Serine/threonine-protein phosphatase 2A 65 kDa regulatory subunit A beta isoform (Ppp2r1b), Cricetulus griseus [G3H2G5]

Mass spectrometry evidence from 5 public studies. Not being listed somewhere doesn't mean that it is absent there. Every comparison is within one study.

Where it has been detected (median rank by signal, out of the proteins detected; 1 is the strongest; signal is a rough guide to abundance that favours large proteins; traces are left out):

* CHO-K1 cells  no. 320 of 3700 (4 studies, 210 to 680)
* CHO-K1GS cells  no. 690 of 4700 (1 study)
* CHO cells  no. 610 of 1100 (1 study)